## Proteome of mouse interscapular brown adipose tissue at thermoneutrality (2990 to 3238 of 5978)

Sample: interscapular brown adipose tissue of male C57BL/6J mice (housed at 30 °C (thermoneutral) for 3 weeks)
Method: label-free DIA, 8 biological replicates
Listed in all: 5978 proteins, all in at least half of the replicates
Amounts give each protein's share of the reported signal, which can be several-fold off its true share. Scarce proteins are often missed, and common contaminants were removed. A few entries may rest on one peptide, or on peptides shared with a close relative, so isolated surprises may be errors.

| gene | accession | protein name | share (ppm) | detected in |
| --- | --- | --- | --- | --- |
| Prune1 | Q8BIW1 | Exopolyphosphatase PRUNE1 | 14 | 8/8 |
| Lrrfip2 | Q91WK0 | Leucine-rich repeat flightless-interacting protein 2 | 14 | 8/8 |
| Stxbp1 | O08599 | Syntaxin-binding protein 1 | 14 | 8/8 |
| Phf5a | P83870 | PHD finger-like domain-containing protein 5A | 14 | 8/8 |
| Stk3/Stk4 | Q9JI10 | Serine/threonine-protein kinase 3 | 14 | 8/8 |
| Smndc1 | Q8BGT7 | Survival of motor neuron-related-splicing factor 30 | 14 | 8/8 |
| Commd8 | Q9CZG3 | COMM domain-containing protein 8 | 14 | 8/8 |
| Paip2 | Q9D6V8 | Polyadenylate-binding protein-interacting protein 2 | 14 | 8/8 |
| C1qc | Q02105 | Complement C1q subcomponent subunit C | 14 | 8/8 |
| Smc3 | Q9CW03 | Structural maintenance of chromosomes protein 3 | 14 | 8/8 |
| Lancl1 | O89112 | Glutathione S-transferase LANCL1 | 14 | 8/8 |
| Trappc5 | Q9CQA1 | Trafficking protein particle complex subunit 5 | 14 | 7/8 |
| Spag7 | Q7TNE3 | Sperm-associated antigen 7 | 14 | 8/8 |
| Ccny | Q8BGU5 | Cyclin-Y | 14 | 8/8 |
| Stam2 | O88811 | Signal transducing adapter molecule 2 | 14 | 8/8 |
| Osbpl9 | A2A8Z1 | Oxysterol-binding protein-related protein 9 | 14 | 8/8 |
| Adrb3 | P25962 | Beta-3 adrenergic receptor | 14 | 8/8 |
| Bak1 | O08734 | Bcl-2 homologous antagonist/killer | 14 | 8/8 |
| Itih5 | Q8BJD1 | Inter-alpha-trypsin inhibitor heavy chain H5 | 14 | 8/8 |
| Nt5c2 | Q3V1L4 | Cytosolic purine 5'-nucleotidase | 14 | 8/8 |
| Eef1a2 | P62631 | Elongation factor 1-alpha 2 | 14 | 7/8 |
| Dtd1 | Q9DD18 | D-aminoacyl-tRNA deacylase 1 | 14 | 8/8 |
| Mustn1 | Q99JI1 | Musculoskeletal embryonic nuclear protein 1 | 14 | 8/8 |
| Rnf181 | Q9CY62 | E3 ubiquitin-protein ligase RNF181 | 14 | 8/8 |
| Ppm1k | Q8BXN7 | Protein phosphatase Mn(2+)-dependent 1K | 14 | 8/8 |
| Slc25a23 | Q6GQS1 | Mitochondrial adenyl nucleotide antiporter SLC25A23 | 14 | 8/8 |
| Rbm25 | B2RY56 | RNA-binding protein 25 | 14 | 8/8 |
| Tap2 | P36371 | Antigen peptide transporter 2 | 14 | 8/8 |
| Usp7 | Q6A4J8 | Ubiquitin carboxyl-terminal hydrolase 7 | 14 | 8/8 |
| Stx16 | Q8BVI5 | Syntaxin-16 | 14 | 8/8 |
| Prmt1 | Q9JIF0 | Protein arginine N-methyltransferase 1 | 14 | 8/8 |
| Zbtb7a | O88939 | Zinc finger and BTB domain-containing protein 7A | 14 | 8/8 |
| Anks1a | P59672 | Ankyrin repeat and SAM domain-containing protein 1A | 14 | 8/8 |
| Myo18a | Q9JMH9 | Unconventional myosin-XVIIIa | 14 | 8/8 |
| Nudt9 | Q8BVU5 | ADP-ribose pyrophosphatase, mitochondrial | 14 | 8/8 |
| Ankh | Q9JHZ2 | Mineralization regulator ANKH | 14 | 8/8 |
| Ubtf | P25976 | Nucleolar transcription factor 1 | 14 | 8/8 |
| Uaca | Q8CGB3 | Uveal autoantigen with coiled-coil domains and ankyrin repeats | 14 | 8/8 |
| Slc25a12 | Q8BH59 | Electrogenic aspartate/glutamate antiporter SLC25A12, mitochondrial | 14 | 8/8 |
| Ass1 | P16460 | Argininosuccinate synthase | 14 | 8/8 |
| Urm1 | Q9D2P4 | Ubiquitin-related modifier 1 | 14 | 8/8 |
| Gripap1 | Q8VD04 | GRIP1-associated protein 1 | 14 | 8/8 |
| Zcchc8 | Q9CYA6 | Zinc finger CCHC domain-containing protein 8 | 14 | 8/8 |
| Helz | Q6DFV5 | Probable helicase with zinc finger domain | 14 | 5/8 |
| Borcs5 | Q9D920 | BLOC-1-related complex subunit 5 | 14 | 8/8 |
| Cdk5 | P49615 | Cyclin-dependent kinase 5 | 14 | 8/8 |
| Slk | O54988 | STE20-like serine/threonine-protein kinase | 14 | 8/8 |
| Stat5a/Stat5b | P42230 | Signal transducer and activator of transcription 5A | 14 | 8/8 |
| Larp4 | Q8BWW4 | La-related protein 4 | 14 | 8/8 |
| Pcsk1n | Q9QXV0 | ProSAAS | 14 | 8/8 |
| Bag5 | Q8CI32 | BAG family molecular chaperone regulator 5 | 14 | 8/8 |
| Uba2 | Q9Z1F9 | SUMO-activating enzyme subunit 2 | 14 | 8/8 |
| Sec14l4 | Q8R0F9 | SEC14-like protein 4 | 14 | 8/8 |
| Homer1 | Q9Z2Y3 | Homer protein homolog 1 | 14 | 8/8 |
| Emb | P21995 | Embigin | 14 | 8/8 |
| Plod3 | Q9R0E1 | Multifunctional procollagen lysine hydroxylase and glycosyltransferase LH3 | 14 | 8/8 |
| Cacna1d | Q99246 | Voltage-dependent L-type calcium channel subunit alpha-1D | 14 | 8/8 |
| Glrx2 | Q923X4 | Glutaredoxin-2, mitochondrial | 14 | 8/8 |
| Plekho2 | Q8K124 | Pleckstrin homology domain-containing family O member 2 | 14 | 8/8 |
| Nmral1 | Q8K2T1 | NmrA-like family domain-containing protein 1 | 14 | 8/8 |
| Gja1 | P23242 | Gap junction alpha-1 protein | 14 | 8/8 |
| Kras | P32883 | GTPase KRas | 14 | 8/8 |
| Dbn1 | Q9QXS6 | Drebrin | 14 | 8/8 |
| Eif4a3 | Q91VC3 | Eukaryotic initiation factor 4A-III | 14 | 8/8 |
| Myot | Q9JIF9 | Myotilin | 14 | 7/8 |
| Ralgapa2 | A3KGS3 | Ral GTPase-activating protein subunit alpha-2 | 14 | 8/8 |
| Pnkp | Q9JLV6 | Bifunctional polynucleotide phosphatase/kinase | 14 | 8/8 |
| Pqbp1 | Q91VJ5 | Polyglutamine-binding protein 1 | 14 | 8/8 |
| Pycr2 | Q922Q4 | Pyrroline-5-carboxylate reductase 2 | 14 | 8/8 |
| Prpsap2/Prpsap1 | Q8R574 | Phosphoribosyl pyrophosphate synthase-associated protein 2 | 14 | 8/8 |
| Ptprm | P28828 | Receptor-type tyrosine-protein phosphatase mu | 14 | 8/8 |
| St6galnac1 | Q9QZ39 | Alpha-N-acetylgalactosaminide alpha-2,6-sialyltransferase 1 | 13 | 8/8 |
| Ap1s1 | P61967 | AP-1 complex subunit sigma-1A | 13 | 8/8 |
| Ampd1 | Q3V1D3 | AMP deaminase 1 | 13 | 5/8 |
| Myl6b | Q8CI43 | Myosin light chain 6B | 13 | 8/8 |
| Gtf2a1 | Q99PM3 | Transcription initiation factor IIA subunit 1 | 13 | 8/8 |
| Zfand6 | Q9DCH6 | AN1-type zinc finger protein 6 | 13 | 8/8 |
| Magoh/Magohb | P61327 | Protein mago nashi homolog | 13 | 8/8 |
| Arl1 | P61211 | ADP-ribosylation factor-like protein 1 | 13 | 7/8 |
| Rbp1 | Q00915 | Retinol-binding protein 1 | 13 | 8/8 |
| Cnih4 | Q9CX13 | Protein cornichon homolog 4 | 13 | 7/8 |
| Tgoln1 | Q62313 | Trans-Golgi network integral membrane protein 1 | 13 | 8/8 |
| Arpc1a | Q9R0Q6 | Actin-related protein 2/3 complex subunit 1A | 13 | 8/8 |
| Lztfl1 | Q9JHQ5 | Leucine zipper transcription factor-like protein 1 | 13 | 8/8 |
| Efemp1 | Q8BPB5 | EGF-containing fibulin-like extracellular matrix protein 1 | 13 | 8/8 |
| Nme3 | Q9WV85 | Nucleoside diphosphate kinase 3 | 13 | 8/8 |
| Tsc22d3 | Q9Z2S7 | TSC22 domain family protein 3 | 13 | 7/8 |
| Chmp2a | Q9DB34 | Charged multivesicular body protein 2a | 13 | 8/8 |
| Tamm41 | Q3TUH1 | Phosphatidate cytidylyltransferase, mitochondrial | 13 | 8/8 |
| Coro7 | Q9D2V7 | Coronin-7 | 13 | 8/8 |
| Q8BGK9 | Q8BGK9 | Uncharacterized protein C3orf18 homolog | 13 | 7/8 |
| Svip | Q3UZP4 | Small VCP/p97-interacting protein | 13 | 8/8 |
| Gtf2i | Q9ESZ8 | General transcription factor II-I | 13 | 8/8 |
| Rock2 | P70336 | Rho-associated protein kinase 2 | 13 | 8/8 |
| Ssu72 | Q9CY97 | RNA polymerase II subunit A C-terminal domain phosphatase SSU72 | 13 | 8/8 |
| Stard5 | Q9EPQ7 | StAR-related lipid transfer protein 5 | 13 | 8/8 |
| Ubl5 | Q9EPV8 | Ubiquitin-like protein 5 | 13 | 8/8 |
| Top2b | Q64511 | DNA topoisomerase 2-beta | 13 | 8/8 |
| Nfib/Nfia | P97863 | Nuclear factor 1 B-type | 13 | 8/8 |
| Cdkn1b | P46414 | Cyclin-dependent kinase inhibitor 1B | 13 | 8/8 |
| Surf6 | P70279 | Surfeit locus protein 6 | 13 | 4/8 |
| Cox19 | Q8K0C8 | Cytochrome c oxidase assembly protein COX19 | 13 | 8/8 |
| Srsf4 | Q8VE97 | Serine/arginine-rich splicing factor 4 | 13 | 8/8 |
| Irak1 | Q62406 | Interleukin-1 receptor-associated kinase 1 | 13 | 5/8 |
| Lyrm2 | Q8R033 | LYR motif-containing protein 2 | 13 | 8/8 |
| Cebpzos | Q8BTE5 | Protein CEBPZOS | 13 | 8/8 |
| Rps6ka3 | P18654 | Ribosomal protein S6 kinase alpha-3 | 13 | 8/8 |
| Ktn1 | Q61595 | Kinectin | 13 | 8/8 |
| Fbxo7 | Q3U7U3 | F-box only protein 7 | 13 | 8/8 |
| Usp47 | Q8BY87 | Ubiquitin carboxyl-terminal hydrolase 47 | 13 | 8/8 |
| Rpusd3 | Q14AI6 | Mitochondrial mRNA pseudouridine synthase Rpusd3 | 13 | 8/8 |
| Cpsf1 | Q9EPU4 | Cleavage and polyadenylation specificity factor subunit 1 | 13 | 8/8 |
| Wbp2 | P97765 | WW domain-binding protein 2 | 13 | 8/8 |
| Gapvd1 | Q6PAR5 | GTPase-activating protein and VPS9 domain-containing protein 1 | 13 | 8/8 |
| Sh3bgrl2 | Q8BG73 | SH3 domain-binding glutamic acid-rich-like protein 2 | 13 | 8/8 |
| Rptor | Q8K4Q0 | Regulatory-associated protein of mTOR | 13 | 8/8 |
| Itpk1 | Q8BYN3 | Inositol-tetrakisphosphate 1-kinase | 13 | 8/8 |
| As3mt | Q91WU5 | Arsenite methyltransferase | 13 | 8/8 |
| Irf3 | P70671 | Interferon regulatory factor 3 | 13 | 8/8 |
| Skic2 | Q6NZR5 | Superkiller complex protein 2 | 13 | 8/8 |
| Cyria | Q8BHZ0 | CYFIP-related Rac1 interactor A | 13 | 8/8 |
| Mrps2 | Q924T2 | Small ribosomal subunit protein uS2m | 13 | 8/8 |
| Rflnb | Q5SVD0 | Refilin-B | 13 | 8/8 |
| Brap | Q99MP8 | BRCA1-associated protein | 13 | 8/8 |
| Cdk5rap3 | Q99LM2 | CDK5 regulatory subunit-associated protein 3 | 13 | 8/8 |
| Plod1 | Q9R0E2 | Procollagen-lysine,2-oxoglutarate 5-dioxygenase 1 | 13 | 8/8 |
| Myct1 | Q8R411 | Myc target protein 1 | 13 | 8/8 |
| Ik | Q9Z1M8 | Protein Red | 13 | 8/8 |
| Ano10 | Q8BH79 | Anoctamin-10 | 13 | 8/8 |
| Fam177a1 | Q8BR63 | Protein FAM177A1 | 13 | 8/8 |
| Inpp5f | Q8CDA1 | Phosphatidylinositide phosphatase SAC2 | 13 | 4/8 |
| Nedd4l | Q8CFI0 | E3 ubiquitin-protein ligase NEDD4-like | 13 | 8/8 |
| Ube2h | P62257 | Ubiquitin-conjugating enzyme E2 H | 13 | 8/8 |
| Tmx4 | Q8C0L0 | Thioredoxin-related transmembrane protein 4 | 13 | 8/8 |
| Cyp2b10 | P12791 | Cytochrome P450 2B10 | 13 | 8/8 |
| Mocs3 | A2BDX3 | Adenylyltransferase and sulfurtransferase MOCS3 | 13 | 8/8 |
| Mtmr3 | Q8K296 | Phosphatidylinositol-3,5-bisphosphate 3-phosphatase MTMR3 | 13 | 7/8 |
| Anapc1 | P53995 | Anaphase-promoting complex subunit 1 | 13 | 8/8 |
| Pcp4l1 | Q6W8Q3 | Purkinje cell protein 4-like protein 1 | 13 | 8/8 |
| Pdcl | Q9DBX2 | Phosducin-like protein | 13 | 8/8 |
| Hook1/Hook3 | Q8BIL5 | Protein Hook homolog 1 | 13 | 7/8 |
| Dnajc28 | Q8VCE1 | DnaJ homolog subfamily C member 28 | 13 | 8/8 |
| Vps36 | Q91XD6 | Vacuolar protein-sorting-associated protein 36 | 13 | 8/8 |
| Nudt15 | Q8BG93 | Nucleotide triphosphate diphosphatase NUDT15 | 13 | 8/8 |
| Itprid2 | Q922B9 | Protein ITPRID2 | 13 | 8/8 |
| Ppp6c | Q9CQR6 | Serine/threonine-protein phosphatase 6 catalytic subunit | 13 | 8/8 |
| Yes1 | Q04736 | Tyrosine-protein kinase Yes | 13 | 8/8 |
| Slc27a4 | Q91VE0 | Long-chain fatty acid transport protein 4 | 13 | 8/8 |
| Ap3s1 | Q9DCR2 | AP-3 complex subunit sigma-1 | 13 | 8/8 |
| Caskin2 | Q8VHK1 | Caskin-2 | 13 | 8/8 |
| Ugdh | O70475 | UDP-glucose 6-dehydrogenase | 13 | 8/8 |
| Mindy2 | Q6PDI6 | Ubiquitin carboxyl-terminal hydrolase MINDY-2 | 13 | 8/8 |
| Nop56 | Q9D6Z1 | Nucleolar protein 56 | 13 | 8/8 |
| Pbld1 | Q9DCG6 | Phenazine biosynthesis-like domain-containing protein 1 | 13 | 8/8 |
| Trir | Q9D735 | Telomerase RNA component interacting RNase | 13 | 8/8 |
| Luzp1 | Q8R4U7 | Leucine zipper protein 1 | 13 | 8/8 |
| Tbcd | Q8BYA0 | Tubulin-specific chaperone D | 13 | 8/8 |
| Bicd2 | Q921C5 | Protein bicaudal D homolog 2 | 13 | 8/8 |
| Bola2 | Q8BGS2 | BolA-like protein 2 | 13 | 8/8 |
| Smurf1 | Q9CUN6 | E3 ubiquitin-protein ligase SMURF1 | 13 | 8/8 |
| Psmf1 | Q8BHL8 | Proteasome inhibitor PI31 subunit | 13 | 8/8 |
| Ythdf3 | Q8BYK6 | YTH domain-containing family protein 3 | 12 | 8/8 |
| Ptp4a1 | Q63739 | Protein tyrosine phosphatase type IVA 1 | 12 | 8/8 |
| Add2/Add1 | Q9QYB8 | Beta-adducin | 12 | 8/8 |
| Ctnnbl1 | Q9CWL8 | Beta-catenin-like protein 1 | 12 | 8/8 |
| Fam3c | Q91VU0 | Protein FAM3C | 12 | 8/8 |
| Ube2z | Q3UE37 | Ubiquitin-conjugating enzyme E2 Z | 12 | 8/8 |
| Enoph1 | Q8BGB7 | Enolase-phosphatase E1 | 12 | 8/8 |
| Trdn | E9Q9K5 | Triadin | 12 | 6/8 |
| Lancl2 | Q9JJK2 | LanC-like protein 2 | 12 | 8/8 |
| Ptcd2 | Q8R3K3 | Pentatricopeptide repeat-containing protein 2, mitochondrial | 12 | 8/8 |
| Prpf4 | Q9DAW6 | U4/U6 small nuclear ribonucleoprotein Prp4 | 12 | 8/8 |
| Ccdc43 | Q9CR29 | Coiled-coil domain-containing protein 43 | 12 | 8/8 |
| P01675 | P01675 | Ig kappa chain V-VI region XRPC 44 | 12 | 7/8 |
| Arl2 | Q9D0J4 | ADP-ribosylation factor-like protein 2 | 12 | 8/8 |
| F13b | Q07968 | Coagulation factor XIII B chain | 12 | 8/8 |
| Aftph | Q80WT5 | Aftiphilin | 12 | 8/8 |
| Ranbp2 | Q9ERU9 | E3 SUMO-protein ligase RanBP2 | 12 | 8/8 |
| Myo6 | Q64331 | Unconventional myosin-VI | 12 | 8/8 |
| Cul3 | Q9JLV5 | Cullin-3 | 12 | 8/8 |
| Cript | O70333 | Cysteine-rich PDZ-binding protein | 12 | 8/8 |
| Arl6ip1 | Q9JKW0 | ADP-ribosylation factor-like protein 6-interacting protein 1 | 12 | 8/8 |
| Trit1 | Q80UN9 | tRNA dimethylallyltransferase | 12 | 8/8 |
| Sumo1 | P63166 | Small ubiquitin-related modifier 1 | 12 | 8/8 |
| Larp7 | Q05CL8 | La-related protein 7 | 12 | 8/8 |
| Mob4 | Q6PEB6 | MOB-like protein phocein | 12 | 8/8 |
| Exoc8 | Q6PGF7 | Exocyst complex component 8 | 12 | 8/8 |
| Kpna1 | Q60960 | Importin subunit alpha-5 | 12 | 8/8 |
| Cdc42ep1 | Q91W92 | Cdc42 effector protein 1 | 12 | 8/8 |
| Skic3 | F8VPK0 | Superkiller complex protein 3 | 12 | 8/8 |
| Tomm34 | Q9CYG7 | Mitochondrial import receptor subunit TOM34 | 12 | 8/8 |
| Hcls1 | P49710 | Hematopoietic lineage cell-specific protein | 12 | 8/8 |
| Trmu | Q9DAT5 | Mitochondrial tRNA-specific 2-thiouridylase 1 | 12 | 8/8 |
| Gcat | O88986 | 2-amino-3-ketobutyrate coenzyme A ligase, mitochondrial | 12 | 8/8 |
| Bub3 | Q9WVA3 | Mitotic checkpoint protein BUB3 | 12 | 8/8 |
| Glmp | Q9JHJ3 | Glycosylated lysosomal membrane protein | 12 | 8/8 |
| Hacd3 | Q8K2C9 | Very-long-chain (3R)-3-hydroxyacyl-CoA dehydratase 3 | 12 | 8/8 |
| Cwc27 | Q3TKY6 | Spliceosome-associated protein CWC27 homolog | 12 | 8/8 |
| Ubxn6 | Q99PL6 | UBX domain-containing protein 6 | 12 | 8/8 |
| Nsdhl | Q9R1J0 | Sterol-4-alpha-carboxylate 3-dehydrogenase, decarboxylating | 12 | 8/8 |
| Usp9x | P70398 | Ubiquitin carboxyl-terminal hydrolase 9X | 12 | 8/8 |
| Retreg3 | Q9CQV4 | Reticulophagy regulator 3 | 12 | 8/8 |
| Abcd1 | P48410 | ATP-binding cassette sub-family D member 1 | 12 | 8/8 |
| Prrc2c | Q3TLH4 | Protein PRRC2C | 12 | 8/8 |
| Bet1 | O35623 | BET1 homolog | 12 | 8/8 |
| Lsm2 | O35900 | U6 snRNA-associated Sm-like protein LSm2 | 12 | 8/8 |
| Ngrn | Q99KS2 | Neugrin | 12 | 8/8 |
| C8g | Q8VCG4 | Complement component C8 gamma chain | 12 | 8/8 |
| Tbcel | Q8C5W3 | Tubulin-specific chaperone cofactor E-like protein | 12 | 8/8 |
| Bet1l | O35153 | BET1-like protein | 12 | 8/8 |
| Sars2 | Q9JJL8 | Serine--tRNA ligase, mitochondrial | 12 | 8/8 |
| Txndc9 | Q9CQ79 | Thioredoxin domain-containing protein 9 | 12 | 8/8 |
| Asap1 | Q9QWY8 | Arf-GAP with SH3 domain, ANK repeat and PH domain-containing protein 1 | 12 | 8/8 |
| Cggbp1 | Q8BHG9 | CGG triplet repeat-binding protein 1 | 12 | 8/8 |
| Nadk | P58058 | NAD kinase | 12 | 8/8 |
| Exoc3 | Q6KAR6 | Exocyst complex component 3 | 12 | 8/8 |
| P01644 | P01644 | Ig kappa chain V-V region HP R16.7 | 12 | 7/8 |
| Fmo2 | Q8K2I3 | Dimethylaniline monooxygenase [N-oxide-forming] 2 | 12 | 8/8 |
| Irf2bpl | Q8K3X4 | Probable E3 ubiquitin-protein ligase IRF2BPL | 12 | 8/8 |
| Dctn4 | Q8CBY8 | Dynactin subunit 4 | 12 | 8/8 |
| Cps1 | Q8C196 | Carbamoyl-phosphate synthase [ammonia], mitochondrial | 12 | 8/8 |
| Dock9 | Q8BIK4 | Dedicator of cytokinesis protein 9 | 12 | 8/8 |
| Mrps18c | Q8R2L5 | Small ribosomal subunit protein bS18m | 12 | 8/8 |
| Eng | Q63961 | Endoglin | 12 | 8/8 |
| Abraxas2 | Q3TCJ1 | BRISC complex subunit Abraxas 2 | 12 | 8/8 |
| Serpinb1a | Q9D154 | Leukocyte elastase inhibitor A | 12 | 8/8 |
| Rnf126 | Q91YL2 | E3 ubiquitin-protein ligase RNF126 | 12 | 8/8 |
| Aldh16a1 | Q571I9 | Aldehyde dehydrogenase family 16 member A1 | 12 | 8/8 |
| Nkiras2 | Q9CR56 | NF-kappa-B inhibitor-interacting Ras-like protein 2 | 12 | 8/8 |
| Tspan18 | Q80WR1 | Tetraspanin-18 | 12 | 8/8 |
| Ddah1 | Q9CWS0 | N(G),N(G)-dimethylarginine dimethylaminohydrolase 1 | 12 | 8/8 |
| Rcc1 | Q8VE37 | Regulator of chromosome condensation | 12 | 8/8 |
| Mbd2 | Q9Z2E1 | Methyl-CpG-binding domain protein 2 | 12 | 8/8 |
| Nup214 | Q80U93 | Nuclear pore complex protein Nup214 | 12 | 8/8 |
| Pctp | P53808 | Phosphatidylcholine transfer protein | 12 | 8/8 |
| Hspa14 | Q99M31 | Heat shock 70 kDa protein 14 | 12 | 8/8 |
| Npr1 | P18293 | Atrial natriuretic peptide receptor 1 | 12 | 8/8 |
| Cd151 | O35566 | CD151 antigen | 12 | 8/8 |
| Cplx1/Cplx2 | P63040 | Complexin-1 | 12 | 7/8 |
| Dmd | P11531 | Dystrophin | 12 | 8/8 |
| Adam10 | O35598 | Disintegrin and metalloproteinase domain-containing protein 10 | 12 | 8/8 |
| Syne2 | Q6ZWQ0 | Nesprin-2 | 12 | 8/8 |
| Timm17a | Q9Z0V8 | Mitochondrial import inner membrane translocase subunit Tim17-A | 12 | 8/8 |
| Camk1 | Q91YS8 | Calcium/calmodulin-dependent protein kinase type 1 | 12 | 8/8 |
| Smarcc1/Smarcc2 | P97496 | SWI/SNF complex subunit SMARCC1 | 12 | 8/8 |
| Strn | O55106 | Striatin | 12 | 8/8 |
| Rnaseh2a | Q9CWY8 | Ribonuclease H2 subunit A | 12 | 8/8 |
| Rbx1 | P62878 | E3 ubiquitin-protein ligase RBX1 | 12 | 8/8 |
| Eral1 | Q9CZU4 | GTPase Era, mitochondrial | 12 | 7/8 |